**Library-matched metabolites in seawater microbial community samples from an April 2021 harmful algal bloom survey**

Seawater was collected in April 2021 for a study of the ecology of harmful algal blooms. The community's small molecules were extracted and analysed by liquid chromatography with tandem mass spectrometry on an Orbitrap instrument. Compounds were named by matching their fragment spectra to reference libraries, so the list covers only molecules with library spectra and does not give amounts.

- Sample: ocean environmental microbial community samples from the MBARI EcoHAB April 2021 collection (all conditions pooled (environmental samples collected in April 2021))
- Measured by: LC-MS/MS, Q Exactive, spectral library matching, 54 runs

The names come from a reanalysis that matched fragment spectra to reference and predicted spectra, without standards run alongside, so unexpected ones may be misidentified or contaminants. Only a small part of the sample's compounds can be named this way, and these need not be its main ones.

Loliolide: found in 53 of 54 runs; Dihydroactinidiolide: found in 49 of 54 runs; Coelenteramide: found in 33 of 54 runs; Lumichrome: found in 13 of 54 runs; Kynurenine: found in 5 of 54 runs; CAR 2:0: found in 4 of 54 runs; Pantothenic acid: found in 4 of 54 runs; Tyrosine: found in 4 of 54 runs.

Loliolide and dihydroactinidiolide were the most frequently identified compounds. Both are breakdown products of algal carotenoids such as fucoxanthin, which is consistent with phytoplankton-derived material. Coelenteramide, the spent form of the coelenterazine luciferin used by many bioluminescent marine animals, and lumichrome, a light-driven breakdown product of riboflavin, are also commonly found in seawater.